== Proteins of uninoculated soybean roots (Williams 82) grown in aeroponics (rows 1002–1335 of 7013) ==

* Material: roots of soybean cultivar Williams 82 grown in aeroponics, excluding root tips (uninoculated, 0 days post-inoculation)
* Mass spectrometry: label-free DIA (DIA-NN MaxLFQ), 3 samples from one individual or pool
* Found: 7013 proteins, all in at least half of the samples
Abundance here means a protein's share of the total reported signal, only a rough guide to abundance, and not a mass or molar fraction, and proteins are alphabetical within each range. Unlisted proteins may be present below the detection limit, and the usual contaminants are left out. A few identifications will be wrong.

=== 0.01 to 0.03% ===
A0A0R0G928 (ubiquitinyl hydrolase 1); A0A0R0GX77 (UspA domain-containing protein); A0A0R0H271 (60S ribosomal protein L38); A0A0R0HPS3 (Alpha-L-arabinofuranosidase B arabinose-binding domain-containing protein); A0A0R0ID86 (UDP-arabinopyranose mutase 5); A0A0R0IW79 (Enhancer of mRNA-decapping protein 4 WD40 repeat region domain-containing protein); A0A0R0K263 (Uncharacterized protein); A0A0R0K8M4 (MBD domain-containing protein); A0A0R0KC66 (Phytocyanin domain-containing protein); A0A0R0KE60 (Uncharacterized protein); A0A0R0KE97 (Uncharacterized protein).
A0A0R0L2F3 (ubiquitinyl hydrolase 1); A0A0R4J4K4 (Protein DETOXIFICATION); A0A0R4J5H1 (Succinate-semialdehyde dehydrogenase); A0A368UI50 (ornithine carbamoyltransferase); ALDH12A3 (Aldehyde dehydrogenase domain-containing protein) [I1MTR0]; ALDH18B2 (Delta-1-pyrroline-5-carboxylate synthase) [I1JI26]; ANN11 (Annexin 11) [D6QX28]; ARGS (arginine--tRNA ligase) [I1J4G8]; C6SWA6 (Histone H2A); C6SWG5 (Sm domain-containing protein); C6SXR8 (MD-2-related lipid-recognition domain-containing protein).
C6T736 (Vesicle transport v-SNARE N-terminal domain-containing protein); C6T977 (ADP/ATP translocase); C6T9S5 (RNA-binding protein Luc7-like 2); C6TA28 (Nucleoside diphosphate kinase); C6TAN4 (protein-synthesizing GTPase); C6THW8 (DUF3700 domain-containing protein); C6TJ60 (Band 7 domain-containing protein); C6TJ78 (Actin); C7S8B6 (Germin-like protein); CAT4 (Catalase-4) [O48561]; CHR2 (NADP-dependent oxidoreductase domain-containing protein) [I1MQN7].
CPX (Oxygen-dependent coproporphyrinogen-III oxidase, chloroplastic) [P35055]; CYP73A11 (Trans-cinnamate 4-monooxygenase) [Q42797]; EDS1-2 (Protein EDS1-like) [I1KCL8]; EU4 (Urease) [P08298]; GLYMA_01G099700 (uracil phosphoribosyltransferase) [I1J6X4]; GLYMA_01G106200 (UspA domain-containing protein) [I1J728]; GLYMA_01G225200 (Long-chain-fatty-acid--CoA ligase) [I1JAD1]; GLYMA_02G014000 (protein disulfide-isomerase) [A0A0R0JK73]; GLYMA_02G241100 (UTP--glucose-1-phosphate uridylyltransferase) [A0A0R0L0W8]; GLYMA_03G045600 (Dirigent protein) [A0A0R0KLM2]; GLYMA_03G118800 (RRM domain-containing protein) [A0A0R0KRZ3].
GLYMA_03G120900 (NAC-A/B domain-containing protein) [I1JMZ4]; GLYMA_03G128300 (glutamate synthase (ferredoxin)) [A0A368UIE9]; GLYMA_03G246300 (ribose-5-phosphate isomerase) [A0A0R0KPC8]; GLYMA_04G221400 (40S ribosomal protein S26) [A0A0R0KHW0]; GLYMA_04G226500 (Large ribosomal subunit protein uL6 alpha-beta domain-containing protein) [I1JYF9]; GLYMA_05G070300 (Uncharacterized protein) [A0A0R0JRW7]; GLYMA_05G209200 (Puromycin-sensitive aminopeptidase) [A0A0R0K5H8]; GLYMA_05G217300 (Dynamin-related protein 5A) [I1K693]; GLYMA_06G005600 (Nucleoside phosphorylase domain-containing protein) [I1K708]; GLYMA_06G038000 (Alpha/beta hydrolase fold-3 domain-containing protein) [I1K7Y1]; GLYMA_06G137800 (NAC-A/B domain-containing protein) [I1KB26].
GLYMA_06G156400 (Ultraviolet-B receptor UVR8) [I1KBN0]; GLYMA_06G167600 (Omega-hydroxypalmitate O-feruloyl transferase) [A0A0R0JHY1]; GLYMA_07G006700 (Lipoxygenase) [K7KYV6]; GLYMA_07G048800 (caffeate O-methyltransferase) [A0A0R4J3N2]; GLYMA_07G125900 (Acid phosphatase) [I1KJR7]; GLYMA_07G140200 (glutathione transferase) [I1KK63]; GLYMA_07G221300 (Glycine cleavage system H protein) [A0A0R0JD84]; GLYMA_08G015900 (Puromycin-sensitive aminopeptidase) [A0A0R0IPA5]; GLYMA_08G137000 (PLAT domain-containing protein) [I1KT36]; GLYMA_09G120200 (DNA topoisomerase (ATP-hydrolyzing)) [A0A368UHN9]; GLYMA_09G137200 (tripeptidyl-peptidase II) [A0A0R0I854].
GLYMA_09G139200 (Remorin) [I1L377]; GLYMA_09G156900 (Extradiol ring-cleavage dioxygenase class III enzyme subunit B domain-containing protein) [I1L3N6]; GLYMA_09G244900 (3-deoxy-8-phosphooctulonate synthase) [I1L645]; GLYMA_09G273300 (Protein kinase domain-containing protein) [I1L6Y8]; GLYMA_10G016200 (fumarate hydratase) [K7LGW2]; GLYMA_10G104100 (FAD-binding PCMH-type domain-containing protein) [A0A0R0I2I0]; GLYMA_10G161600 (PITH domain-containing protein) [I1LBK9]; GLYMA_10G243600 (NADP-dependent oxidoreductase domain-containing protein) [I1LDZ8]; GLYMA_11G043900 (Malate dehydrogenase) [I1LH25]; GLYMA_11G065500 (tyrosine--tRNA ligase) [I1LHP3]; GLYMA_11G154200 (Uridine 5'-monophosphate synthase) [I1LLC6].
GLYMA_11G201800 (HIT domain-containing protein) [I1LM07]; GLYMA_12G069800 (FAS1 domain-containing protein) [I1LQX7]; GLYMA_12G072300 (40S ribosomal protein S23) [A0A0R0H296]; GLYMA_12G084100 (NAD-dependent epimerase/dehydratase domain-containing protein) [A0A0R0H2Q4]; GLYMA_12G182800 (Uncharacterized protein) [I1LTT3]; GLYMA_13G059500 (Phytocyanin domain-containing protein) [I1LWP0]; GLYMA_13G180400 (Thioredoxin domain-containing protein) [I1M0B5]; GLYMA_13G189500 (Cysteine proteinase inhibitor) [I1M0K3]; GLYMA_13G207900 (dihydroxy-acid dehydratase) [I1M137]; GLYMA_13G266100 (non-specific serine/threonine protein kinase) [I1M2X3]; GLYMA_13G318200 (Uncharacterized protein) [K7M324].
GLYMA_13G365500 (MBD domain-containing protein) [A0A0R0GZ86]; GLYMA_14G070500 (Thioredoxin domain-containing protein) [I1M877]; GLYMA_15G042100 (Cupin type-1 domain-containing protein) [A0A0R0G3Z6]; GLYMA_15G061300 (inorganic diphosphatase) [I1ME40]; GLYMA_15G076500 (Auxin-repressed protein) [I1MEL2]; GLYMA_15G245500 (Metallo-beta-lactamase domain-containing protein) [K7MDN4]; GLYMA_16G014100 (Pectinesterase) [I1MK76]; GLYMA_16G050800 (Translocon-associated protein subunit beta) [A0A0R0FLS7]; GLYMA_16G060700 (Germin-like protein) [I1MLL4]; GLYMA_16G150300 (Xyloglucan endotransglucosylase/hydrolase) [A0A0R0FQV9]; GLYMA_17G053200 (ATP-dependent RNA helicase) [A0A0R4J5N3].
GLYMA_17G108400 (Fe2OG dioxygenase domain-containing protein) [I1MU26]; GLYMA_17G126700 (MI domain-containing protein) [A0A0R0FBT0]; GLYMA_18G130500 (Dehydrogenase E1 component domain-containing protein) [I1N1B9]; GLYMA_18G138900 (Proteasome subunit beta) [K7MS03]; GLYMA_18G157300 (40S ribosomal protein S8) [A0A0R0F0G7]; GLYMA_18G234600 (Cysteine synthase) [A0A0R0F392]; GLYMA_19G130800 (glutamate synthase (ferredoxin)) [I1N8S9]; GLYMA_19G242300 (Cysteine synthase) [I1NC67]; GLYMA_19G249000 (Peptidyl-prolyl cis-trans isomerase) [A0A0R0ETG1]; GLYMA_20G124000 (BRO1 domain-containing protein) [A0A0R0EKG7]; GLYMA_20G167600 (40S ribosomal protein S18) [A0A0R0EC54].
GmCSyGT1 (UDP glucuronic acid:soyasapogenol glucuronosyltransferase) [I1KFY7]; GR (Glutathione reductase, chloroplastic) [P48640]; GSTL1 (Lambda class glutathione S-transferase) [I1JPH6]; I1JHW4 (H15 domain-containing protein); I1JS33 (RRM domain-containing protein); I1JYG7 (NAC-A/B domain-containing protein); I1JZ72 (LysM domain-containing protein); I1JZD4 (RRM domain-containing protein); I1K6J1 (Glutamate--cysteine ligase); I1KLQ4 (GB1/RHD3-type G domain-containing protein); I1KV23 (ABC transporter domain-containing protein).
I1LF33 (Mitochondrial pyruvate carrier); I1LQ57 (Dolichyl-diphosphooligosaccharide--protein glycosyltransferase 48 kDa subunit); I1LYP7 (NAD-dependent epimerase/dehydratase domain-containing protein); I1M5N9 (Aminotransferase class I/classII domain-containing protein); I1MH86 (Nucleosome assembly protein); I1MLA9 (Uncharacterized protein); IF7GT6 (Glycosyltransferase) [K7KYM7]; K7LI85 (Amine oxidase); K7M5U1 (GH10 domain-containing protein); KASI (beta-ketoacyl-[acyl-carrier-protein] synthase I) [Q9M508]; L1 (Cysteine proteinase inhibitor) [C6SYG7].
LOC100037452 (Pyruvate kinase) [I1N5N0]; LOC100170698 (PHD finger protein ALFIN-LIKE) [K7L425]; LOC100170736 ((S)-2-hydroxy-acid oxidase) [I1KRU6]; LOC100305477 (V-type proton ATPase subunit G) [C6SV85]; LOC100305531 (V-type proton ATPase subunit F) [C6SVI1]; LOC100305645 (Putative ribosomal protein S15) [C6F117]; LOC100305798 (60S ribosomal protein L34) [C6SWN5]; LOC100306092 (Uncharacterized protein) [A0A0R0J452]; LOC100306479 (Bifunctional inhibitor/plant lipid transfer protein/seed storage helical domain-containing protein) [A0A0R0FHG0]; LOC100306645 (4Fe-4S ferredoxin-type domain-containing protein) [I1M277]; LOC100306656 (Bet v I/Major latex protein domain-containing protein) [C6T0C1].
LOC100499728 (UspA domain-containing protein) [C6SVX3]; LOC100499735 (Prefoldin subunit 1) [C6SW11]; LOC100499757 (40S ribosomal protein S7) [I1L4B6]; LOC100500032 (ATP synthase subunit d, mitochondrial) [C6SZJ2]; LOC100500151 (Single-stranded DNA binding protein Ssb-like OB fold domain-containing protein) [C6T0P8]; LOC100500331 (Uncharacterized protein) [C6T1E4]; LOC100500353 (Imidazole glycerol phosphate synthase hisHF) [K7MQT5]; LOC100527228 (Calcyclin-binding protein) [C6T3P3]; LOC100527715 (Uncharacterized protein) [C6T569]; LOC100527770 (Stress-response A/B barrel domain-containing protein) [C6T5C9]; LOC100775287 (Serpin domain-containing protein) [I1JTG3].
LOC100775785 (DNA damage-binding protein 1) [I1LFD7]; LOC100775970 (Peroxidase) [A0A0R0KM06]; LOC100776541 (5-methyltetrahydropteroyltriglutamate--homocysteine S-methyltransferase) [I1JWK3]; LOC100776647 (Subtilisin-like protease) [A0A0R4J5Q8]; LOC100776683 (Uncharacterized protein) [I1MZF9]; LOC100776795 (PPM-type phosphatase domain-containing protein) [K7L5D4]; LOC100777103 (adenine phosphoribosyltransferase) [I1K855]; LOC100777309 (Carboxypeptidase) [A0A0R0JCA1]; LOC100777389 (NADH dehydrogenase [ubiquinone] flavoprotein 1, mitochondrial) [I1JB64]; LOC100777981 (Succinate dehydrogenase subunit 6, mitochondrial) [C6SXG5]; LOC100778091 (RNA helicase) [I1N1X2].
LOC100778173 (non-specific serine/threonine protein kinase) [I1M631]; LOC100778342 (Carboxypeptidase) [I1LXX8]; LOC100778677 (Uncharacterized protein) [I1LU10]; LOC100778773 (Peptidase M16C associated domain-containing protein) [A0A0R4J2L6]; LOC100778890 (Glucose/Sorbosone dehydrogenase domain-containing protein) [I1KCN2]; LOC100778963 (Expansin-like B1) [I1MV71]; LOC100779987 (L-threonate dehydrogenase) [K7L0V1]; LOC100780174 (Uncharacterized protein) [I1MPF6]; LOC100780391 (Adenosine kinase) [C6T7F3]; LOC100780673 (Uncharacterized protein) [I1M4T8]; LOC100780773 (V-type proton ATPase subunit) [I1L5Z7].
LOC100781324 (Protein TPLATE) [K7MXC2]; LOC100781379 (Aspartyl aminopeptidase) [I1KC56]; LOC100781517 (Glycosyltransferase) [I1LFN3]; LOC100782224 (Remorin C-terminal domain-containing protein) [I1JKB3]; LOC100782892 (Pectinesterase) [I1J7T0]; LOC100782970 (Fe2OG dioxygenase domain-containing protein) [A0A0R0JRI6]; LOC100783125 (V-type proton ATPase subunit a) [I1LJ94]; LOC100783173 (malate dehydrogenase) [I1JZP0]; LOC100783175 (Phosphotransferase) [I1K5Z4]; LOC100783463 (UDP-glucuronate decarboxylase) [I1L7V1]; LOC100783596 (Gfo/Idh/MocA-like oxidoreductase N-terminal domain-containing protein) [I1L3Q7].
LOC100784234 (4-coumarate--CoA ligase-like 9) [K7KP23]; LOC100784258 (L-ascorbate peroxidase) [I1KAB1]; LOC100784306 (ATP-dependent RNA helicase) [I1JAI4]; LOC100784318 (Legumain prodomain domain-containing protein) [I1MXD5]; LOC100784319 (adenylate kinase) [C6THI7]; LOC100784608 (Coatomer subunit gamma) [I1K778]; LOC100784845 (1-deoxy-D-xylulose-5-phosphate reductoisomerase) [I1MTH5]; LOC100785014 (Dynamin-related protein 3A) [I1KQX5]; LOC100785544 (Uncharacterized protein) [I1KY80]; LOC100785606 (Enoyl-[acyl-carrier-protein] reductase (NADH)) [I1LIT1]; LOC100786017 (Fe2OG dioxygenase domain-containing protein) [A0A0R0H0V4].
LOC100786744 (Fibronectin type III-like domain-containing protein) [I1KR53]; LOC100786788 (Eukaryotic peptide chain release factor subunit 1) [I1JD21]; LOC100786882 (RRM domain-containing protein) [I1NI06]; LOC100786898 (Heat shock 70 kDa protein 17) [I1LXK6]; LOC100787108 (Glycosyltransferase) [A0A0R0FW96]; LOC100787483 (Glycosyltransferase) [I1MP01]; LOC100787663 (phosphopyruvate hydratase) [I1MQ89]; LOC100787900 (G3BP-like protein) [I1JP73]; LOC100787970 (glucose-6-phosphate 1-epimerase) [C6T8J1]; LOC100788197 (CRAL-TRIO domain-containing protein) [I1KP02]; LOC100788440 (non-specific serine/threonine protein kinase) [I1LHH0].
LOC100788765 (HP domain-containing protein) [K7K9D0]; LOC100789782 (Peroxidase) [C6TED1]; LOC100789860 (Protein transport protein SEC23) [I1LN41]; LOC100789951 (Glyceraldehyde-3-phosphate dehydrogenase) [I1MM44]; LOC100791275 (Peroxidase) [A0A0R4J5X1]; LOC100791603 (Cell division cycle protein 48 homolog) [I1JPP3]; LOC100791657 (Large ribosomal subunit protein uL15/eL18 domain-containing protein) [I1NJ30]; LOC100791779 (Cytochrome b5 heme-binding domain-containing protein) [I1LDS8]; LOC100791919 (amidophosphoribosyltransferase) [I1L5G4]; LOC100792324 (60S ribosomal protein L7a) [I1LIV8]; LOC100792325 (phenylalanine--tRNA ligase) [I1LJD2].
LOC100792883 (BZIP domain-containing protein) [K7LSM2]; LOC100793093 (Nucleoside phosphorylase domain-containing protein) [I1KIN3]; LOC100793450 (Proline iminopeptidase) [I1ME45]; LOC100793739 (DUF2470 domain-containing protein) [C6TD66]; LOC100793768 (Enoyl reductase (ER) domain-containing protein) [I1LVH0]; LOC100793930 (AP-2 complex subunit alpha) [I1LTQ5]; LOC100794121 (Peptidase M20 dimerisation domain-containing protein) [I1M5E5]; LOC100794350 (FAS1 domain-containing protein) [K7MAD4]; LOC100794566 (non-specific serine/threonine protein kinase) [A0A0R4J2R6]; LOC100795032 (RNA helicase) [A0A0R0GBB6]; LOC100795069 (Alpha/beta hydrolase fold-3 domain-containing protein) [K7LE13].
LOC100795180 (Glycosyltransferase) [K7KUA7]; LOC100795228 (Clp R domain-containing protein) [I1KP32]; LOC100795682 (CG-1 domain-containing protein) [K7KPP6]; LOC100795779 (Fungal lipase-like domain-containing protein) [C6TNI2]; LOC100796111 (Reticulon-like protein) [C6TIC4]; LOC100796273 (peptide-methionine (S)-S-oxide reductase) [I1KY75]; LOC100797009 (RRM domain-containing protein) [I1L4Z3]; LOC100797187 (Cytosol aminopeptidase domain-containing protein) [I1MT23]; LOC100797805 (CCT-beta) [I1LRE4]; LOC100798368 (Lachrymatory-factor synthase) [I1K9F6]; LOC100798414 (Uncharacterized protein) [A0A0R0J154].
LOC100799440 (Protein phosphatase 2A structural subunit) [I1KIV5]; LOC100799603 (ATP synthase F1 complex delta/epsilon subunit N-terminal domain-containing protein) [I1KJH7]; LOC100800145 (Apoptosis inhibitor 5) [I1KLR6]; LOC100800519 (FAD-binding PCMH-type domain-containing protein) [I1KRB6]; LOC100800787 (EF-hand domain-containing protein) [I1NC93]; LOC100801060 (Major facilitator superfamily (MFS) profile domain-containing protein) [I1KQQ8]; LOC100801418 (Ribokinase) [I1MIW3]; LOC100801743 (4-hydroxy-3-methylbut-2-en-1-yl diphosphate synthase) [I1M4L1]; LOC100802143 (T-complex protein 1 subunit gamma) [I1MQD0]; LOC100802333 (High-affinity nitrate transporter) [I1MUJ5]; LOC100802570 (Uncharacterized protein) [I1N675].
LOC100803251 (Uncharacterized protein) [I1N2B3]; LOC100803282 (ENTH domain-containing protein) [I1JUC2]; LOC100804044 (4-coumarate--CoA ligase-like 9) [I1KC54]; LOC100804119 (DUF642 domain-containing protein) [C6TJT0]; LOC100804815 (Carboxypeptidase) [I1L5K6]; LOC100804985 (Lysosomal Pro-X carboxypeptidase) [I1MVH2]; LOC100805081 (Serine/threonine-protein phosphatase) [C6TJ48]; LOC100805203 (Eukaryotic translation initiation factor 3 subunit C) [I1JQD9]; LOC100805585 (CRAL-TRIO domain-containing protein) [K7KLB5]; LOC100805602 (Ubiquitin carboxyl-terminal hydrolase) [I1LSZ2]; LOC100805621 (Uncharacterized protein) [I1K6N2].
LOC100805725 (Alpha-N-acetylglucosaminidase) [K7LI90]; LOC100805941 (4-hydroxy-3-methylbut-2-enyl diphosphate reductase) [I1LJH2]; LOC100806041 (Alpha-mannosidase) [I1J8K1]; LOC100806085 (Electron transfer flavoprotein subunit beta) [I1LCC3]; LOC100806165 (Enoyl reductase (ER) domain-containing protein) [A0A0R0GTU4]; LOC100806220 (Uncharacterized protein) [I1MX99]; LOC100806292 (RRM domain-containing protein) [K7KHJ7]; LOC100806458 (non-reducing end alpha-L-arabinofuranosidase) [I1JMY1]; LOC100806720 (TATA-binding protein interacting (TIP20) domain-containing protein) [K7L432]; LOC100807083 (Glucosidase 2 subunit beta) [I1KMB9]; LOC100807407 (phosphoenolpyruvate carboxylase) [I1KEN4].
LOC100808133 (Proteasome subunit beta) [I1JJI4]; LOC100808248 (Sialate O-acetylesterase domain-containing protein) [I1NFX6]; LOC100808399 (Calcium-dependent protein kinase) [I1JNE0]; LOC100808820 (Bet v I/Major latex protein domain-containing protein) [I1KE09]; LOC100808837 (NEDD8-activating enzyme E1 catalytic subunit) [I1KNA2]; LOC100809557 (Senescence-associated carboxylesterase 101) [I1LWE5]; LOC100809737 (Aconitase A/isopropylmalate dehydratase small subunit swivel domain-containing protein) [I1KH38]; LOC100810004 (glucan endo-1,3-beta-D-glucosidase) [I1N4K3]; LOC100810503 (L-ascorbate oxidase) [I1MW18]; LOC100810626 (Neutral ceramidase) [I1M6B9]; LOC100810764 (Fe2OG dioxygenase domain-containing protein) [I1ND44].
LOC100811081 (Malic enzyme) [I1JKC3]; LOC100811089 (3-phosphoshikimate 1-carboxyvinyltransferase) [I1JKP7]; LOC100811209 (Uncharacterized protein) [K7MIV6]; LOC100811750 (Agmatine deiminase) [I1MTB1]; LOC100812790 (Fumarylacetoacetase) [I1MFN0]; LOC100813175 (FAD-binding PCMH-type domain-containing protein) [I1KRB3]; LOC100813342 (Ribosomal protein L30 ferredoxin-like fold domain-containing protein) [I1KVR2]; LOC100813370 (T-complex protein 1 subunit gamma) [I1L3P6]; LOC100813682 (Enoyl reductase (ER) domain-containing protein) [C6TID4]; LOC100813706 (FAD-binding PCMH-type domain-containing protein) [I1KRB5]; LOC100813909 (Eukaryotic translation initiation factor 6) [I1L3P5].
LOC100814031 (Peroxisomal and mitochondrial division factor 2) [I1M6X0]; LOC100814183 (Aspartate/glutamate/uridylate kinase domain-containing protein) [I1K925]; LOC100814313 (Potassium transporter) [I1NCT8]; LOC100814345 (non-specific serine/threonine protein kinase) [K7LSB8]; LOC100814417 (Coatomer subunit beta) [I1KVR6]; LOC100814766 (FAS1 domain-containing protein) [I1KYK0]; LOC100815639 (Annexin) [C6TFT8]; LOC100816177 (Glycosyltransferase N-terminal domain-containing protein) [I1KWD8]; LOC100816232 (Pectate lyase superfamily protein domain-containing protein) [A0A0R0F3J1]; LOC100816488 (STI1 domain-containing protein) [I1K0G0]; LOC100816981 (Fe2OG dioxygenase domain-containing protein) [A0A0R4J4A1].
LOC100817317 (RRM domain-containing protein) [I1LK48]; LOC100817574 (Gnk2-homologous domain-containing protein) [I1MBU9]; LOC100817700 (Enoyl reductase (ER) domain-containing protein) [I1JYD9]; LOC100818233 (Osmotin-like protein) [I1LQR8]; LOC100818441 (Glucose-6-phosphate isomerase) [I1K9N4]; LOC100818460 (Early nodulin 8) [I1MA39]; LOC100818633 (Prefoldin subunit 2) [I1KFP3]; LOC100818822 (alpha,alpha-trehalose-phosphate synthase (UDP-forming)) [K7L2B3]; LOC100819151 (Isocitrate dehydrogenase) [I1K1I6]; LOC100819210 (Protein kinase domain-containing protein) [I1KPA0]; LOC100819703 (Uncharacterized protein) [I1KCL6].
LOC100819726 (Nicotianamine synthase) [I1MJ32]; LOC100819867 (carbamoyl-phosphate synthase (glutamine-hydrolyzing)) [K7M387]; LOC100820099 (Serine/threonine-protein phosphatase 5) [I1KY36]; LOC100820353 (AAA+ ATPase domain-containing protein) [I1LLZ2]; LOC102660160 (Uncharacterized protein) [I1N4L4]; LOC548033 (Beta-ketoacyl-acyl carrier protein synthase III) [Q9M4R7]; nad7 (NADH dehydrogenase subunit 7) [M1FQK8]; PMM (Phosphomannomutase) [Q1W376]; PTI1 (Serine/threonine protein kinase) [C6ZRT7]; rbcL (Ribulose bisphosphate carboxylase large chain) [P27066]; RPS11 (Small ribosomal subunit protein uS17) [P17093].
Rsdv1-like (Rsdv1 resistance like protein) [C5NTE7]; SEOc (Sieve element occlusion c) [E2FKH3]; sra2 (Small GTP-binding protein) [Q39845]; TUBB2 (Tubulin beta-2 chain) [P12460].